# Arabidopsis thaliana Small ribosomal subunit protein mS47 (At4g31810) [Q8RXN4]

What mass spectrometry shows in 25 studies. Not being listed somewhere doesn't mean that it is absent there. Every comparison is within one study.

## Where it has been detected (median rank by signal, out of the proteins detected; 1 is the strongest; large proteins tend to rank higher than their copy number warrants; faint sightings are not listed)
- mature pollen: rank 1100 of 3700 (1 study)
- cell suspension culture: rank 1700 of 4800 (1 study)
- embryo: rank 1200 of 1900 (1 study)
- root: rank 2300 of 6600 (5 studies, 1700 to 3800)
- cultured cells: rank 2200 of 5100 (2 studies, 1800 to 2600)
- whole plant: rank 2500 of 4900 (3 studies, 2300 to 4500)
- seed: rank 3300 of 7800 (1 study)
- seedling: rank 3100 of 6100 (5 studies, 1800 to 3200)

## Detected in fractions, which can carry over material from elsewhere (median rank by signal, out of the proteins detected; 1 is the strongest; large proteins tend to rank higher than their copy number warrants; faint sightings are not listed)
- cell suspension culture, soluble fraction: rank 570 of 6000 (1 study)
- cultured cells, clathrin-coated vesicles: rank 640 of 3400 (1 study)

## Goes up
- ciaf1-1 mutant vs wild type Col-0, in leaves of mature rosette of Arabidopsis thaliana: 1.4x (n=2)
- lon1-1 mutant vs wild type Col-0, in 8-day-old dark-grown seedlings of Arabidopsis thaliana: 2.4x (n=3)

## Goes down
- Cvi-0 vs Col-0, imbibed seeds, monosomal fraction, in seeds of Arabidopsis thaliana accession Cvi-0 vs seeds of Arabidopsis thaliana accession Col-0: 4.6x (n=3)
- Cvi-0 vs Col-0, imbibed seeds, polysomal fraction, in seeds of Arabidopsis thaliana accession Cvi-0 vs seeds of Arabidopsis thaliana accession Col-0: 2.1x (n=3)
- 72 h white light vs 0 h (etiolated), in whole seedlings of Arabidopsis thaliana Col-0 grown 3 days in the dark: 1.6x (n=3)

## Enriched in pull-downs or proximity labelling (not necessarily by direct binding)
- IMTACT affinity-purified vs crude mitochondrial fraction, flower buds, in mitochondria from flower buds of Arabidopsis thaliana expressing the IMTACT construct: 1.8x (n=4)
- mtIF3-HA pull-down vs wild-type control pull-down, in anti-HA pull-downs from mitochondria purified from Arabidopsis thaliana: quantified only in mtIF3-HA (n=2)